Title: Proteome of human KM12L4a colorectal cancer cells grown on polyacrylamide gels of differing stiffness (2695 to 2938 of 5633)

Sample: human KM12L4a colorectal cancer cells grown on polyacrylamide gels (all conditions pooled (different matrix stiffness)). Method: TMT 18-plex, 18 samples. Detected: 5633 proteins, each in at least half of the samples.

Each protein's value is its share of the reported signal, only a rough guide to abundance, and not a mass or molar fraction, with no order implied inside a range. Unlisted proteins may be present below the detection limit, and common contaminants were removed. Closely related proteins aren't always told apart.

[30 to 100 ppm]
{"gene": "ABCG2", "description": "Broad substrate specificity ATP-binding cassette transporter ABCG2"}
{"gene": "ABHD14B", "description": "Putative protein-lysine deacylase ABHD14B"}
{"gene": "ABR", "description": "Active breakpoint cluster region-related protein"}
{"gene": "ABRAXAS2", "description": "BRISC complex subunit Abraxas 2"}
{"gene": "ADI1", "description": "Acireductone dioxygenase"}
{"gene": "AFF4", "description": "AF4/FMR2 family member 4"}
{"gene": "AGPAT3", "description": "1-acyl-sn-glycerol-3-phosphate acyltransferase gamma"}
{"gene": "AGPAT5", "description": "1-acyl-sn-glycerol-3-phosphate acyltransferase epsilon"}
{"gene": "AP1M1", "description": "AP-1 complex subunit mu-1"}
{"gene": "AP1S1", "description": "AP-1 complex subunit sigma-1A"}
{"gene": "APOO", "description": "MICOS complex subunit MIC26"}
{"gene": "ARFGAP1", "description": "ADP-ribosylation factor GTPase-activating protein 1"}
{"gene": "ARHGEF12", "description": "Rho guanine nucleotide exchange factor 12"}
{"gene": "ARHGEF2", "description": "Rho guanine nucleotide exchange factor 2"}
{"gene": "ARHGEF5", "description": "Rho guanine nucleotide exchange factor 5"}
{"gene": "ATG12", "description": "Ubiquitin-like protein ATG12"}
{"gene": "ATP5MG", "description": "ATP synthase F(0) complex subunit g, mitochondrial"}
{"gene": "AVL9", "description": "Late secretory pathway protein AVL9 homolog"}
{"gene": "BAG5", "description": "BAG family molecular chaperone regulator 5"}
{"gene": "BARGIN/SH3BP1", "description": "Bargin"}
{"gene": "BCCIP", "description": "BRCA2 and CDKN1A-interacting protein"}
{"gene": "BRAP", "description": "BRCA1-associated protein"}
{"gene": "BRAT1", "description": "Integrator complex assembly factor BRAT1"}
{"gene": "BRCC3", "description": "Lys-63-specific deubiquitinase BRCC36"}
{"gene": "BRI3BP", "description": "BRI3-binding protein"}
{"gene": "C1D", "description": "Nuclear nucleic acid-binding protein C1D"}
{"gene": "CASP6", "description": "Caspase-6"}
{"gene": "CASP7", "description": "Caspase-7"}
{"gene": "CBX4", "description": "E3 SUMO-protein ligase CBX4"}
{"gene": "CCNA2", "description": "Cyclin-A2"}
{"gene": "CD59", "description": "CD59 glycoprotein"}
{"gene": "CDC123", "description": "Translation initiation factor eIF2 assembly protein"}
{"gene": "CDC16", "description": "Cell division cycle protein 16 homolog"}
{"gene": "CDC23", "description": "Cell division cycle protein 23 homolog"}
{"gene": "CHAC2/COL16A1/COL22A1", "description": "Glutathione-specific gamma-glutamylcyclotransferase 2"}
{"gene": "CHD1L", "description": "Chromodomain-helicase-DNA-binding protein 1-like"}
{"gene": "CHD2", "description": "Chromodomain-helicase-DNA-binding protein 2"}
{"gene": "CHD3", "description": "Chromodomain-helicase-DNA-binding protein 3"}
{"gene": "CHMP4C", "description": "Charged multivesicular body protein 4c"}
{"gene": "CLEC16A", "description": "Protein CLEC16A"}
{"gene": "CLMN", "description": "Calmin"}
{"gene": "CMC1", "description": "COX assembly mitochondrial protein homolog"}
{"gene": "CMSS1", "description": "Protein CMSS1"}
{"gene": "CNN2", "description": "Calponin-2"}
{"gene": "CNNM4", "description": "Metal transporter CNNM4"}
{"gene": "CNOT2", "description": "CCR4-NOT transcription complex subunit 2"}
{"gene": "CNOT4", "description": "CCR4-NOT transcription complex subunit 4"}
{"gene": "COG3", "description": "Conserved oligomeric Golgi complex subunit 3"}
{"gene": "CSNK1G1", "description": "Casein kinase I isoform gamma-1"}
{"gene": "CTSB", "description": "Cathepsin B"}
{"gene": "CUX1", "description": "Homeobox protein cut-like 1"}
{"gene": "DAXX", "description": "Death domain-associated protein 6"}
{"gene": "DCAF13", "description": "DDB1- and CUL4-associated factor 13"}
{"gene": "DCTN3", "description": "Dynactin subunit 3"}
{"gene": "DCUN1D5", "description": "DCN1-like protein 5"}
{"gene": "DDI2", "description": "Protein DDI1 homolog 2"}
{"gene": "DDX47", "description": "Probable ATP-dependent RNA helicase DDX47"}
{"gene": "DDX56", "description": "Probable ATP-dependent RNA helicase DDX56"}
{"gene": "DHODH", "description": "Dihydroorotate dehydrogenase (quinone), mitochondrial"}
{"gene": "DHX35", "description": "Probable ATP-dependent RNA helicase DHX35"}
{"gene": "DHX57", "description": "Putative ATP-dependent RNA helicase DHX57"}
{"gene": "DNAAF5", "description": "Dynein axonemal assembly factor 5"}
{"gene": "DNAJB4", "description": "DnaJ homolog subfamily B member 4"}
{"gene": "DNAJC16", "description": "DnaJ homolog subfamily C member 16"}
{"gene": "DNTTIP2", "description": "Deoxynucleotidyltransferase terminal-interacting protein 2"}
{"gene": "DYSF", "description": "Dysferlin"}
{"gene": "ECI2", "description": "Enoyl-CoA delta isomerase 2"}
{"gene": "EMC2", "description": "ER membrane protein complex subunit 2"}
{"gene": "EMSY", "description": "BRCA2-interacting transcriptional repressor EMSY"}
{"gene": "EPPK1", "description": "Epiplakin"}
{"gene": "ERCC2", "description": "General transcription and DNA repair factor IIH helicase subunit XPD"}
{"gene": "ERCC3", "description": "General transcription and DNA repair factor IIH helicase/translocase subunit XPB"}
{"gene": "ERLEC1", "description": "Endoplasmic reticulum lectin 1"}
{"gene": "ESRP1", "description": "Epithelial splicing regulatory protein 1"}
{"gene": "EXOSC6", "description": "Exosome complex component MTR3"}
{"gene": "FA2H", "description": "Fatty acid 2-hydroxylase"}
{"gene": "FAM3C", "description": "Protein FAM3C"}
{"gene": "FAM76A", "description": "Protein FAM76A"}
{"gene": "FAT1", "description": "Protocadherin Fat 1"}
{"gene": "FIBP", "description": "Acidic fibroblast growth factor intracellular-binding protein"}
{"gene": "FKBP8", "description": "Peptidyl-prolyl cis-trans isomerase FKBP8"}
{"gene": "FNBP4", "description": "Formin-binding protein 4"}
{"gene": "FOCAD", "description": "Focadhesin"}
{"gene": "FXR2", "description": "RNA-binding protein FXR2"}
{"gene": "GAA", "description": "Lysosomal alpha-glucosidase"}
{"gene": "GAR1", "description": "H/ACA ribonucleoprotein complex subunit 1"}
{"gene": "GATB", "description": "Glutamyl-tRNA(Gln) amidotransferase subunit B, mitochondrial"}
{"gene": "GBE1", "description": "1,4-alpha-glucan-branching enzyme"}
{"gene": "GFM2", "description": "Ribosome-releasing factor 2, mitochondrial"}
{"gene": "GLO1", "description": "Lactoylglutathione lyase"}
{"gene": "GNL1", "description": "Guanine nucleotide-binding protein-like 1"}
{"gene": "GOSR1", "description": "Golgi SNAP receptor complex member 1"}
{"gene": "GPX8", "description": "Probable glutathione peroxidase 8"}
{"gene": "GRHL2", "description": "Grainyhead-like protein 2 homolog"}
{"gene": "GTF2H2C/GTF2H2", "description": "General transcription factor IIH subunit 2-like protein"}
{"gene": "HAUS6", "description": "HAUS augmin-like complex subunit 6"}
{"gene": "HDAC2", "description": "Histone deacetylase 2"}
{"gene": "HID1", "description": "Protein HID1"}
{"gene": "HSPA2", "description": "Heat shock-related 70 kDa protein 2"}
{"gene": "IFIT5", "description": "Interferon-induced protein with tetratricopeptide repeats 5"}
{"gene": "INPP1", "description": "Inositol polyphosphate 1-phosphatase"}
{"gene": "INPP5B", "description": "Type II inositol 1,4,5-trisphosphate 5-phosphatase"}
{"gene": "IPO8", "description": "Importin-8"}
{"gene": "KDELR2/KDELR1", "description": "ER lumen protein-retaining receptor 2"}
{"gene": "KIAA1671", "description": "Uncharacterized protein KIAA1671"}
{"gene": "KIF15", "description": "Kinesin-like protein KIF15"}
{"gene": "LARP4", "description": "La-related protein 4"}
{"gene": "LIPA", "description": "Lysosomal acid lipase/cholesteryl ester hydrolase"}
{"gene": "MAPT", "description": "Microtubule-associated protein tau"}
{"gene": "MFSD10", "description": "Major facilitator superfamily domain-containing protein 10"}
{"gene": "MOCS3", "description": "Adenylyltransferase and sulfurtransferase MOCS3"}
{"gene": "MORF4L2", "description": "Mortality factor 4-like protein 2"}
{"gene": "MRPL34", "description": "Large ribosomal subunit protein bL34m"}
{"gene": "MRPL40", "description": "Large ribosomal subunit protein mL40"}
{"gene": "MRPL43", "description": "Large ribosomal subunit protein mL43"}
{"gene": "MRPS33", "description": "Small ribosomal subunit protein mS33"}
{"gene": "MSH3", "description": "DNA mismatch repair protein Msh3"}
{"gene": "MTHFD2", "description": "Bifunctional methylenetetrahydrofolate dehydrogenase/cyclohydrolase, mitochondrial"}
{"gene": "MTMR12", "description": "Myotubularin-related protein 12"}
{"gene": "MTX1", "description": "Metaxin-1"}
{"gene": "NABP2", "description": "SOSS complex subunit B1"}
{"gene": "NADSYN1", "description": "Glutamine-dependent NAD(+) synthetase"}
{"gene": "NAPRT", "description": "Nicotinate phosphoribosyltransferase"}
{"gene": "NARS2", "description": "Asparaginyl-tRNA synthetase"}
{"gene": "NCOA7", "description": "Nuclear receptor coactivator 7"}
{"gene": "NDUFA6", "description": "NADH dehydrogenase [ubiquinone] 1 alpha subcomplex subunit 6"}
{"gene": "NDUFB7", "description": "NADH dehydrogenase [ubiquinone] 1 beta subcomplex subunit 7"}
{"gene": "NEDD4L", "description": "E3 ubiquitin-protein ligase NEDD4-like"}
{"gene": "NFRKB", "description": "Nuclear factor related to kappa-B-binding protein"}
{"gene": "NFS1", "description": "Cysteine desulfurase"}
{"gene": "NMRAL1", "description": "NmrA-like family domain-containing protein 1"}
{"gene": "NMT2", "description": "Glycylpeptide N-tetradecanoyltransferase 2"}
{"gene": "NOP53", "description": "Ribosome biogenesis protein NOP53"}
{"gene": "NRBP1", "description": "Nuclear receptor-binding protein"}
{"gene": "NSUN5", "description": "28S rRNA (cytosine-C(5))-methyltransferase"}
{"gene": "NUDT19", "description": "Acyl-coenzyme A diphosphatase NUDT19"}
{"gene": "NUDT3", "description": "Diphosphoinositol polyphosphate phosphohydrolase 1"}
{"gene": "NUDT9", "description": "ADP-ribose pyrophosphatase, mitochondrial"}
{"gene": "NVL", "description": "Nuclear valosin-containing protein-like"}
{"gene": "ODR4", "description": "Protein odr-4 homolog"}
{"gene": "OPTN", "description": "Optineurin"}
{"gene": "OXR1", "description": "Oxidation resistance protein 1"}
{"gene": "P3H1", "description": "Prolyl 3-hydroxylase 1"}
{"gene": "PAK1IP1", "description": "p21-activated protein kinase-interacting protein 1"}
{"gene": "PAPOLG", "description": "Poly(A) polymerase gamma"}
{"gene": "PCSK9", "description": "Proprotein convertase subtilisin/kexin type 9"}
{"gene": "PDK3", "description": "[Pyruvate dehydrogenase (acetyl-transferring)] kinase isozyme 3, mitochondrial"}
{"gene": "PHAX", "description": "Phosphorylated adapter RNA export protein"}
{"gene": "PHF10", "description": "PHD finger protein 10"}
{"gene": "PHF5A", "description": "PHD finger-like domain-containing protein 5A"}
{"gene": "PIGK", "description": "GPI-anchor transamidase"}
{"gene": "PLEKHA6", "description": "Pleckstrin homology domain-containing family A member 6"}
{"gene": "POLR1F", "description": "DNA-directed RNA polymerase I subunit RPA43"}
{"gene": "POLR2E", "description": "DNA-directed RNA polymerases I, II, and III subunit RPABC1"}
{"gene": "POLR2H", "description": "DNA-directed RNA polymerases I, II, and III subunit RPABC3"}
{"gene": "POLR3C", "description": "DNA-directed RNA polymerase III subunit RPC3"}
{"gene": "PPP1R21", "description": "Protein phosphatase 1 regulatory subunit 21"}
{"gene": "PRPSAP1", "description": "Phosphoribosyl pyrophosphate synthase-associated protein 1"}
{"gene": "PRRC1", "description": "Protein PRRC1"}
{"gene": "PSMF1", "description": "Proteasome inhibitor PI31 subunit"}
{"gene": "PSPH", "description": "Phosphoserine phosphatase"}
{"gene": "PTBP3", "description": "Polypyrimidine tract-binding protein 3"}
{"gene": "PTP4A2", "description": "Protein tyrosine phosphatase type IVA 2"}
{"gene": "PTPRG", "description": "Receptor-type tyrosine-protein phosphatase gamma"}
{"gene": "PTPRK", "description": "Receptor-type tyrosine-protein phosphatase kappa"}
{"gene": "PTTG1IP", "description": "Pituitary tumor-transforming gene 1 protein-interacting protein"}
{"gene": "RAB29", "description": "Ras-related protein Rab-7L1"}
{"gene": "RAB8B", "description": "Ras-related protein Rab-8B"}
{"gene": "RABGAP1L", "description": "Rab GTPase-activating protein 1-like"}
{"gene": "RABGGTA", "description": "Geranylgeranyl transferase type-2 subunit alpha"}
{"gene": "RALA", "description": "Ras-related protein Ral-A"}
{"gene": "RALGAPB", "description": "Ral GTPase-activating protein subunit beta"}
{"gene": "RAP1GDS1", "description": "Rap1 GTPase-GDP dissociation stimulator 1"}
{"gene": "RBM5", "description": "RNA-binding protein 5"}
{"gene": "RCC1L", "description": "RCC1-like G exchanging factor-like protein"}
{"gene": "RNF2", "description": "E3 ubiquitin-protein ligase RING2"}
{"gene": "RPL39P5/RPL39", "description": "Putative ribosomal protein eL39-like 5"}
{"gene": "RPS6KA5", "description": "Ribosomal protein S6 kinase alpha-5"}
{"gene": "RRAS2", "description": "Ras-related protein R-Ras2"}
{"gene": "RSRC2", "description": "Arginine/serine-rich coiled-coil protein 2"}
{"gene": "S100A11", "description": "Protein S100-A11"}
{"gene": "SAMD1", "description": "Sterile alpha motif domain-containing protein 1"}
{"gene": "SAP30BP", "description": "SAP30-binding protein"}
{"gene": "SEC24B", "description": "Protein transport protein Sec24B"}
{"gene": "SEL1L", "description": "Protein sel-1 homolog 1"}
{"gene": "SH3GLB1", "description": "Endophilin-B1"}
{"gene": "SIAE", "description": "Sialate O-acetylesterase"}
{"gene": "SLBP", "description": "Histone RNA hairpin-binding protein"}
{"gene": "SLC25A1", "description": "Tricarboxylate transport protein, mitochondrial"}
{"gene": "SLC25A46", "description": "Mitochondrial outer membrane protein SLC25A46"}
{"gene": "SLC33A1", "description": "Acetyl-coenzyme A transporter 1"}
{"gene": "SLC38A1", "description": "Sodium-coupled neutral amino acid symporter 1"}
{"gene": "SLU7", "description": "Pre-mRNA-splicing factor SLU7"}
{"gene": "SMARCD2", "description": "SWI/SNF-related matrix-associated actin-dependent regulator of chromatin subfamily D member 2"}
{"gene": "SMPD4", "description": "Sphingomyelin phosphodiesterase 4"}
{"gene": "SNRPD3", "description": "Small nuclear ribonucleoprotein Sm D3"}
{"gene": "SOS1", "description": "Son of sevenless homolog 1"}
{"gene": "SPTLC2", "description": "Serine palmitoyltransferase 2"}
{"gene": "SRPK2", "description": "SRSF protein kinase 2"}
{"gene": "SRPRB", "description": "Signal recognition particle receptor subunit beta"}
{"gene": "STAG1", "description": "Cohesin subunit SA-1"}
{"gene": "STK32C", "description": "Serine/threonine-protein kinase 32C"}
{"gene": "STRN4", "description": "Striatin-4"}
{"gene": "STUB1", "description": "E3 ubiquitin-protein ligase CHIP"}
{"gene": "SUZ12", "description": "Polycomb protein SUZ12"}
{"gene": "SYTL2", "description": "Synaptotagmin-like protein 2"}
{"gene": "SYVN1", "description": "E3 ubiquitin-protein ligase synoviolin"}
{"gene": "TACO1", "description": "Translational activator of cytochrome c oxidase 1"}
{"gene": "TAF4", "description": "Transcription initiation factor TFIID subunit 4"}
{"gene": "TC2N", "description": "Tandem C2 domains nuclear protein"}
{"gene": "TFCP2", "description": "Alpha-globin transcription factor CP2"}
{"gene": "TKFC", "description": "Triokinase/FMN cyclase"}
{"gene": "TMEM201", "description": "Transmembrane protein 201"}
{"gene": "TMEM209", "description": "Transmembrane protein 209"}
{"gene": "TMEM43", "description": "Transmembrane protein 43"}
{"gene": "TMOD3", "description": "Tropomodulin-3"}
{"gene": "TNRC6B", "description": "Trinucleotide repeat-containing gene 6B protein"}
{"gene": "TPP1", "description": "Tripeptidyl-peptidase 1"}
{"gene": "TSPAN8", "description": "Tetraspanin-8"}
{"gene": "TSPYL1", "description": "Testis-specific Y-encoded-like protein 1"}
{"gene": "TTLL13", "description": "Tubulin polyglutamylase TTLL13"}
{"gene": "UBE2E1", "description": "Ubiquitin-conjugating enzyme E2 E1"}
{"gene": "UBE2T", "description": "Ubiquitin-conjugating enzyme E2 T"}
{"gene": "UBFD1", "description": "Ubiquitin domain-containing protein UBFD1"}
{"gene": "UBR7", "description": "Putative E3 ubiquitin-protein ligase UBR7"}
{"gene": "UCHL5", "description": "Ubiquitin carboxyl-terminal hydrolase isozyme L5"}
{"gene": "USP13", "description": "Ubiquitin carboxyl-terminal hydrolase 13"}
{"gene": "UST", "description": "Uronyl 2-sulfotransferase"}
{"gene": "UTP15", "description": "U3 small nucleolar RNA-associated protein 15 homolog"}
{"gene": "UTP18", "description": "U3 small nucleolar RNA-associated protein 18 homolog"}
{"gene": "UTP3", "description": "Something about silencing protein 10"}
{"gene": "UTRN", "description": "Utrophin"}
{"gene": "VPS18", "description": "Vacuolar protein sorting-associated protein 18 homolog"}
{"gene": "VPS36", "description": "Vacuolar protein-sorting-associated protein 36"}
{"gene": "VPS50", "description": "Syndetin"}
{"gene": "VPS8", "description": "Vacuolar protein sorting-associated protein 8 homolog"}
{"gene": "WDCP", "description": "WD repeat and coiled-coil-containing protein"}
{"gene": "WDR4", "description": "tRNA (guanine-N(7)-)-methyltransferase non-catalytic subunit WDR4"}
{"gene": "WRNIP1", "description": "ATPase WRNIP1"}
{"gene": "XPO4", "description": "Exportin-4"}
{"gene": "YTHDF3", "description": "YTH domain-containing family protein 3"}
{"gene": "ZC3H13", "description": "Zinc finger CCCH domain-containing protein 13"}
{"gene": "ZCCHC17", "description": "Zinc finger CCHC domain-containing protein 17"}
{"gene": "ZFYVE16", "description": "Zinc finger FYVE domain-containing protein 16"}